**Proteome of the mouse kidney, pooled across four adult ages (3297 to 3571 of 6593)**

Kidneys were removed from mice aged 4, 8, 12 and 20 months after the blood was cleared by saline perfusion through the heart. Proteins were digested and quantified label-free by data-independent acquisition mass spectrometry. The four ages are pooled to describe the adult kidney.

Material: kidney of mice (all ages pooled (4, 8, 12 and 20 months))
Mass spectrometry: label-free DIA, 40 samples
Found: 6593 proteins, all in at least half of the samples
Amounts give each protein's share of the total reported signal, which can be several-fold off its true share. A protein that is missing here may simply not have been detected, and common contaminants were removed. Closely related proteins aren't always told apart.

Scarb2 (Lysosome membrane protein 2): 17 ppm; Rnase4 (Ribonuclease 4): 16 ppm; Bles03 (UPF0696 protein C11orf68 homolog): 16 ppm; Tomm34 (Mitochondrial import receptor subunit TOM34): 16 ppm; Snap29 (Synaptosomal-associated protein 29): 16 ppm; Itpr2 (Inositol 1,4,5-trisphosphate-gated calcium channel ITPR2): 16 ppm; Elovl7 (Very long chain fatty acid elongase 7): 16 ppm; Efl1 (Elongation factor-like GTPase 1): 16 ppm; Mrpl54 (Large ribosomal subunit protein mL54): 16 ppm; Pdlim2 (PDZ and LIM domain protein 2): 16 ppm; Ppox (Protoporphyrinogen oxidase): 16 ppm; Coq10b (Coenzyme Q-binding protein COQ10 homolog B, mitochondrial): 16 ppm; Snw1 (SNW domain-containing protein 1): 16 ppm; Akt1 (RAC-alpha serine/threonine-protein kinase): 16 ppm; Dnajb4 (DnaJ homolog subfamily B member 4): 16 ppm; Adipoq (Adiponectin): 16 ppm; Dcun1d1 (DCN1-like protein 1): 16 ppm; Stat1 (Signal transducer and activator of transcription 1): 16 ppm; Tbcc (Tubulin-specific chaperone C): 16 ppm; Gatb (Glutamyl-tRNA(Gln) amidotransferase subunit B, mitochondrial): 16 ppm; Polr2i (DNA-directed RNA polymerase II subunit RPB9): 16 ppm; Asb9 (Ankyrin repeat and SOCS box protein 9): 16 ppm; Brox (BRO1 domain-containing protein BROX): 16 ppm; Glb1l (Beta-galactosidase-1-like protein): 16 ppm; C1qc (Complement C1q subcomponent subunit C): 16 ppm.
Usp39 (Ubiquitin carboxyl-terminal hydrolase 39): 16 ppm; Tbl2 (Transducin beta-like protein 2): 16 ppm; Acnat2 (Acyl-coenzyme A amino acid N-acyltransferase 2): 16 ppm; Atp6ap2 (Renin receptor): 16 ppm; Septin8 (Septin-8): 16 ppm; Dock1 (Dedicator of cytokinesis protein 1): 16 ppm; Ppbp (Chemokine subfamily B Cys-X-Cys): 16 ppm; Cers2 (Ceramide synthase 2): 16 ppm; Mbnl1 (Muscleblind-like protein 1): 16 ppm; Srprb (Signal recognition particle receptor subunit beta): 16 ppm; Dnaja4 (DnaJ homolog subfamily A member 4): 16 ppm; Vps52 (Vacuolar protein sorting-associated protein 52 homolog): 16 ppm; Arfgap2 (ADP-ribosylation factor GTPase-activating protein 2): 16 ppm; Cfhr4 (Complement factor H-related 4): 16 ppm; Plbd1 (Phospholipase B-like 1): 16 ppm; Ptrh1 (Probable peptidyl-tRNA hydrolase): 16 ppm, found in 36 of 40; Pth1r (Parathyroid hormone/parathyroid hormone-related peptide receptor): 16 ppm; Clip1 (CAP-Gly domain-containing linker protein 1): 16 ppm; Babam2 (BRISC and BRCA1-A complex member 2): 16 ppm; Ciao1 (Probable cytosolic iron-sulfur protein assembly protein CIAO1): 16 ppm; Supt5h (Transcription elongation factor SPT5): 16 ppm; Sptlc2 (Serine palmitoyltransferase 2): 16 ppm; Actbl2 (Beta-actin-like protein 2): 16 ppm; Cmc4 (Cx9C motif-containing protein 4): 16 ppm; Eif1 (Eukaryotic translation initiation factor 1): 16 ppm.
Fabp1 (Fatty acid-binding protein, liver): 16 ppm, found in 39 of 40; Tcerg1 (Transcription elongation regulator 1): 16 ppm; Rragc (Ras-related GTP-binding protein C): 16 ppm; Paox (Peroxisomal N(1)-acetyl-spermine/spermidine oxidase): 16 ppm; Amfr (E3 ubiquitin-protein ligase AMFR): 16 ppm; Taok3 (Serine/threonine-protein kinase TAO3): 16 ppm; Agpat2 (1-acyl-sn-glycerol-3-phosphate acyltransferase beta): 16 ppm; Poldip3 (Polymerase delta-interacting protein 3): 16 ppm; Tbc1d17 (TBC1 domain family member 17): 16 ppm; Creg1 (Protein CREG1): 16 ppm; Fblim1 (Filamin-binding LIM protein 1): 16 ppm; Eps8 (Epidermal growth factor receptor kinase substrate 8): 16 ppm; 1600014C10Rik (RIKEN cDNA 1600014C10 gene): 16 ppm, found in 36 of 40; Creld1 (Protein disulfide isomerase Creld1): 16 ppm; Sp100 (Nuclear autoantigen Sp-100): 16 ppm; Emc8 (ER membrane protein complex subunit 8): 16 ppm; Tinagl1 (Tubulointerstitial nephritis antigen-like): 16 ppm; Tsr1 (Pre-rRNA-processing protein TSR1 homolog): 16 ppm; Gorasp1 (Golgi reassembly-stacking protein 1): 16 ppm; Ghdc (GH3 domain-containing protein): 16 ppm; Pds5b (Sister chromatid cohesion protein PDS5 homolog B): 16 ppm; Hspa12b (Heat shock 70 kDa protein 12B): 16 ppm; Lrrc19 (Leucine-rich repeat-containing protein 19): 16 ppm; Tnks1bp1 (182 kDa tankyrase-1-binding protein): 16 ppm; Sigmar1 (Sigma non-opioid intracellular receptor 1): 16 ppm.
Tex264 (Testis-expressed protein 264 homolog): 16 ppm; Ankrd17 (Ankyrin repeat domain-containing protein 17): 16 ppm; Pde4c (3',5'-cyclic-AMP phosphodiesterase 4C): 16 ppm; Alcam (CD166 antigen): 16 ppm; Pi4k2a (Phosphatidylinositol 4-kinase type 2-alpha): 16 ppm; Itsn2 (Intersectin-2): 16 ppm; Smarcc2 (SWI/SNF complex subunit SMARCC2): 16 ppm; Ubap2l (Ubiquitin-associated protein 2-like): 16 ppm; Cwc27 (Spliceosome-associated protein CWC27 homolog): 16 ppm; Ublcp1 (Ubiquitin-like domain-containing CTD phosphatase 1): 16 ppm; Gtf2i (General transcription factor II-I): 16 ppm; Metap1 (Methionine aminopeptidase 1): 16 ppm; Mrpl33 (Large ribosomal subunit protein bL33m): 16 ppm; Prkcz (Protein kinase C zeta type): 15 ppm; Dcaf11 (DDB1- and CUL4-associated factor 11): 15 ppm; Arl2 (ADP-ribosylation factor-like protein 2): 15 ppm; Kcnj1 (ATP-sensitive inward rectifier potassium channel 1): 15 ppm; Vps18 (Vacuolar protein sorting-associated protein 18 homolog): 15 ppm; Trappc12 (Trafficking protein particle complex subunit 12): 15 ppm; Ermp1 (Endoplasmic reticulum metallopeptidase 1): 15 ppm; Kl (Klotho): 15 ppm; 0610012G03Rik (RIKEN cDNA 0610012G03 gene): 15 ppm, found in 37 of 40; Hdgfl3 (Hepatoma-derived growth factor-related protein 3): 15 ppm; Wdr91 (WD repeat-containing protein 91): 15 ppm; Ddx4 (ATP-dependent RNA helicase DDX4): 15 ppm, found in 37 of 40.
Htatsf1 (17S U2 SnRNP complex component HTATSF1): 15 ppm; Csnk1d (Casein kinase I isoform delta): 15 ppm; Pdlim1 (PDZ and LIM domain protein 1): 15 ppm; Itih1 (Inter-alpha-trypsin inhibitor heavy chain H1): 15 ppm; Mapk9 (Mitogen-activated protein kinase 9): 15 ppm; Gnb4 (Guanine nucleotide-binding protein subunit beta-4): 15 ppm; Slc22a28 (Predicted gene, EG434674): 15 ppm; Zbtb20 (Zinc finger and BTB domain-containing protein 20): 15 ppm; Nsun2 (RNA cytosine C(5)-methyltransferase NSUN2): 15 ppm; Nol3 (Nucleolar protein 3): 15 ppm; Vps16 (Vacuolar protein sorting-associated protein 16 homolog): 15 ppm; Asrgl1 (Isoaspartyl peptidase/L-asparaginase): 15 ppm; Seh1l (Nucleoporin SEH1): 15 ppm; Raver1 (Ribonucleoprotein PTB-binding 1): 15 ppm; Ptrh2 (Peptidyl-tRNA hydrolase 2, mitochondrial): 15 ppm; Ccdc22 (Coiled-coil domain-containing protein 22): 15 ppm; Praf2 (PRA1 family protein 2): 15 ppm; Igkv8-27 (Immunoglobulin kappa chain variable 8-27): 15 ppm; Commd9 (COMM domain-containing protein 9): 15 ppm; Rbm12 (RNA-binding protein 12): 15 ppm; Srm (Spermidine synthase): 15 ppm; Tgtp2/Tgtp1 (T-cell-specific guanine nucleotide triphosphate-binding protein 2): 15 ppm; Ppp6r1 (Serine/threonine-protein phosphatase 6 regulatory subunit 1): 15 ppm; Polr2l (DNA-directed RNA polymerases I, II, and III subunit RPABC5): 15 ppm; Coq10a (Coenzyme Q10A): 15 ppm.
Aimp2 (Aminoacyl tRNA synthase complex-interacting multifunctional protein 2): 15 ppm; Tmem160 (Transmembrane protein 160): 15 ppm; Sema4d (Semaphorin-4D): 15 ppm; Arhgdib (Rho GDP-dissociation inhibitor 2): 15 ppm; Fcgrt (IgG receptor FcRn large subunit p51): 15 ppm; Birc6 (Dual E2 ubiquitin-conjugating enzyme/E3 ubiquitin-protein ligase BIRC6): 15 ppm; Ctdsp1 (Carboxy-terminal domain RNA polymerase II polypeptide A small phosphatase 1): 15 ppm; Nucb2 (Nucleobindin-2): 15 ppm; Rbks (Ribokinase): 15 ppm; Eif2b5 (Translation initiation factor eIF2B subunit epsilon): 15 ppm; Pggt1b (Geranylgeranyl transferase type-1 subunit beta): 15 ppm; Inpp5a (Inositol polyphosphate-5-phosphatase A): 15 ppm; Golgb1 (Golgi autoantigen, golgin subfamily b, macrogolgin 1): 15 ppm; Mcrip2 (MAPK regulated corepressor interacting protein 2): 15 ppm; Trappc13 (Trafficking protein particle complex subunit 13): 15 ppm; TCAIM (T-cell activation inhibitor, mitochondrial): 15 ppm; A1bg (Alpha-1B-glycoprotein): 15 ppm, found in 25 of 40; Uqcc1 (Ubiquinol-cytochrome c reductase complex assembly factor 1): 15 ppm; Lmbrd2 (G-protein coupled receptor-associated protein LMBRD2): 15 ppm; Jchain (Immunoglobulin J chain): 15 ppm, found in 37 of 40; Bzw2 (eIF5-mimic protein 1): 15 ppm; Ube2v1 (Ubiquitin-conjugating enzyme E2 variant 1): 15 ppm; Ssu72 (RNA polymerase II subunit A C-terminal domain phosphatase SSU72): 15 ppm; Cdk2ap1 (Cyclin-dependent kinase 2-associated protein 1): 15 ppm; Lamc1 (Laminin subunit gamma-1): 15 ppm.
Cast (Calpastatin): 15 ppm; Nup98 (Nuclear pore complex protein Nup98-Nup96): 15 ppm; Psip1 (PC4 and SFRS1-interacting protein): 15 ppm; Tgfb1i1 (Transforming growth factor beta-1-induced transcript 1 protein): 15 ppm; Tbc1d1 (TBC1 domain family member 1): 15 ppm; Cmtr1 (Cap-specific mRNA (nucleoside-2'-O-)-methyltransferase 1): 15 ppm; Lrrc1 (Leucine-rich repeat-containing protein 1): 15 ppm; Nck2 (Cytoplasmic protein NCK2): 15 ppm; Fnta (Protein farnesyltransferase/geranylgeranyltransferase type-1 subunit alpha): 15 ppm; Ifi30 (Gamma-interferon-inducible lysosomal thiol reductase): 15 ppm; Sf3b4 (Splicing factor 3B subunit 4): 15 ppm; Kctd4 (BTB/POZ domain-containing protein KCTD4): 15 ppm; Slc8a2 (Sodium/calcium exchanger 2): 15 ppm, found in 37 of 40; Sirt4 (NAD-dependent protein lipoamidase sirtuin-4, mitochondrial): 15 ppm; Tmem87b (Transmembrane protein 87B): 15 ppm; Bloc1s5 (Biogenesis of lysosome-related organelles complex 1 subunit 5): 15 ppm; Tes (Testin): 15 ppm; Arhgef12 (Rho guanine nucleotide exchange factor 12): 15 ppm; Cnpy3 (Protein canopy homolog 3): 15 ppm; Gnl1 (Guanine nucleotide-binding protein-like 1): 15 ppm; Fkbp9 (Peptidyl-prolyl cis-trans isomerase FKBP9): 15 ppm; Wdr37 (WD repeat-containing protein 37): 15 ppm; Bst1 (ADP-ribosyl cyclase/cyclic ADP-ribose hydrolase 2): 15 ppm; Gosr2 (Golgi SNAP receptor complex member 2): 15 ppm; Espn (Espin): 14 ppm.
Tmem229a (Transmembrane protein 229A): 14 ppm; Fars2 (Phenylalanine--tRNA ligase, mitochondrial): 14 ppm; Lrrc57 (Leucine-rich repeat-containing protein 57): 14 ppm; Srpk1 (SRSF protein kinase 1): 14 ppm; Galnt2 (Polypeptide N-acetylgalactosaminyltransferase 2): 14 ppm; Ddx42 (ATP-dependent RNA helicase DDX42): 14 ppm; Get4 (Golgi to ER traffic protein 4 homolog): 14 ppm; Washc1 (WASH complex subunit 1): 14 ppm; Gpt2 (Alanine aminotransferase 2): 14 ppm; Rab32 (Ras-related protein Rab-32): 14 ppm; Hax1 (HCLS1-associated protein X-1): 14 ppm; Polr2b (DNA-directed RNA polymerase II subunit RPB2): 14 ppm; Slc2a5 (Solute carrier family 2, facilitated glucose transporter member 5): 14 ppm; Pcdh1 (Protocadherin 1): 14 ppm; Cds2 (Phosphatidate cytidylyltransferase 2): 14 ppm; Ces2b (Carboxylic ester hydrolase): 14 ppm; Ctr9 (RNA polymerase-associated protein CTR9 homolog): 14 ppm; Trip12 (E3 ubiquitin-protein ligase TRIP12): 14 ppm; Prom2 (Prominin-2): 14 ppm; Pdcd4 (Programmed cell death protein 4): 14 ppm; Ncoa5 (Nuclear receptor coactivator 5): 14 ppm; Sel1l (Protein sel-1 homolog 1): 14 ppm; Commd7 (COMM domain-containing protein 7): 14 ppm; Pycard (Apoptosis-associated speck-like protein containing a CARD): 14 ppm; Gda (Guanine deaminase): 14 ppm.
Wdr77 (Methylosome protein WDR77): 14 ppm; Polr2c (DNA-directed RNA polymerase II subunit RPB3): 14 ppm; Unc45a (Protein unc-45 homolog A): 14 ppm; Adpgk (ADP-dependent glucokinase): 14 ppm; Gatc (Glutamyl-tRNA(Gln) amidotransferase subunit C, mitochondrial): 14 ppm; Cav2 (Caveolin-2): 14 ppm; Cyp2d22 (Cytochrome P450): 14 ppm; Serping1 (Plasma protease C1 inhibitor): 14 ppm; Erc1 (ELKS/Rab6-interacting/CAST family member 1): 14 ppm; Rab6b (Ras-related protein Rab-6B): 14 ppm; Tax1bp1 (Tax1-binding protein 1 homolog): 14 ppm; Ube2g2 (Ubiquitin-conjugating enzyme E2 G2): 14 ppm; Rbpms2 (RNA-binding protein with multiple splicing 2): 14 ppm; Abcc1 (Multidrug resistance-associated protein 1): 14 ppm; Ccdc6 (Coiled-coil domain-containing protein 6): 14 ppm; Ifi47 (GTP-binding protein): 14 ppm; Naaa (N-acylethanolamine-hydrolyzing acid amidase): 14 ppm; Wdr48 (WD repeat-containing protein 48): 14 ppm; Limd1 (LIM domain-containing protein 1): 14 ppm; Cfi (Complement factor I): 14 ppm; Slc27a1 (Long-chain fatty acid transport protein 1): 14 ppm; Ergic3 (Endoplasmic reticulum-Golgi intermediate compartment protein 3): 14 ppm; Nr2f2 (COUP transcription factor 2): 14 ppm; Dnajb6 (DnaJ homolog subfamily B member 6): 14 ppm; Abi2 (Abl interactor 2): 14 ppm.
Pcmtd1 (Protein-L-isoaspartate O-methyltransferase domain-containing protein 1): 14 ppm; Pfdn4 (Prefoldin subunit 4): 14 ppm; Dnajc5 (DnaJ homolog subfamily C member 5): 14 ppm; Eri3 (ERI1 exoribonuclease 3): 14 ppm; Ctsl (Procathepsin L): 14 ppm; Src (Proto-oncogene tyrosine-protein kinase Src): 14 ppm; Rdh11 (Retinol dehydrogenase 11): 14 ppm; Nbeal2 (Neurobeachin-like protein 2): 14 ppm; Pigu (GPI-anchor transamidase component PIGU): 14 ppm; Mars2 (Methionine--tRNA ligase, mitochondrial): 14 ppm; Atl2 (Atlastin-2): 14 ppm; Ppm1f (Protein phosphatase 1F): 14 ppm; Fxr2 (RNA-binding protein FXR2): 14 ppm; Gca (Grancalcin): 14 ppm; Rpa2 (Replication protein A 32 kDa subunit): 14 ppm; Rimoc1 (RAB7A-interacting MON1-CCZ1 complex subunit 1): 14 ppm; Gapvd1 (GTPase-activating protein and VPS9 domain-containing protein 1): 14 ppm; Ppp4r3a (Serine/threonine-protein phosphatase 4 regulatory subunit 3A): 14 ppm; Coq8b (Atypical kinase COQ8B, mitochondrial): 14 ppm; Cdo1 (Cysteine dioxygenase type 1): 14 ppm, found in 39 of 40; Znf326 (DBIRD complex subunit ZNF326): 14 ppm; Crocc (Rootletin): 14 ppm; Itih4 (Inter alpha-trypsin inhibitor, heavy chain 4): 14 ppm; Nek9 (Serine/threonine-protein kinase Nek9): 14 ppm; Abca3 (Phospholipid-transporting ATPase ABCA3): 14 ppm.
Mfn1 (Mitofusin-1): 14 ppm; Tprkb (EKC/KEOPS complex subunit Tprkb): 14 ppm; Epn3 (Epsin-3): 14 ppm; Golga2 (Golgin subfamily A member 2): 13 ppm; C4bpa (C4b-binding protein): 13 ppm; Ptk2b (Protein-tyrosine kinase 2-beta): 13 ppm; Bag2 (BAG family molecular chaperone regulator 2): 13 ppm; Ggps1 (Geranylgeranyl pyrophosphate synthase): 13 ppm; Uba5 (Ubiquitin-like modifier-activating enzyme 5): 13 ppm; Nmrk1 (Nicotinamide riboside kinase 1): 13 ppm; Retnlb (Resistin-like beta): 13 ppm, found in 33 of 40; Efhd1 (EF-hand domain-containing protein D1): 13 ppm; Scamp1 (Secretory carrier-associated membrane protein 1): 13 ppm; Fam20b (Glycosaminoglycan xylosylkinase): 13 ppm; Itih5 (Inter-alpha-trypsin inhibitor heavy chain H5): 13 ppm; Wnk1 (Serine/threonine-protein kinase WNK1): 13 ppm; Plcd1 (1-phosphatidylinositol 4,5-bisphosphate phosphodiesterase delta-1): 13 ppm; Golph3 (Golgi phosphoprotein 3): 13 ppm; Mbl2 (Mannose-binding protein C): 13 ppm; Serpinf2 (Alpha-2-antiplasmin): 13 ppm; Atxn2l (Ataxin-2-like protein): 13 ppm; Akap1 (A-kinase anchor protein 1, mitochondrial): 13 ppm; Asah2 (Neutral ceramidase): 13 ppm; Fetub (Fetuin-B): 13 ppm, found in 38 of 40; Elac2 (Zinc phosphodiesterase ELAC protein 2): 13 ppm.